I79_023113 (Apoptosis inhibitor 5), Cricetulus griseus [G3IH34]

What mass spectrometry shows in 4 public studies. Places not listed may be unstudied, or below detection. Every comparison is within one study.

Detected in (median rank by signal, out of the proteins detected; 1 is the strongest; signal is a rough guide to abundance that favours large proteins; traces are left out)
- CHO-K1GS cells; no. 460 of 4700 (1 study)
- CHO-K1 cells; no. 530 of 4400 (3 studies, 480 to 660)

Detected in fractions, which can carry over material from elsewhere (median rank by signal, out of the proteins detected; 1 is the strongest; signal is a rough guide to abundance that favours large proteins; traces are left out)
- CHO cells, subcellular fractions pooled; no. 1000 of 4600 (1 study)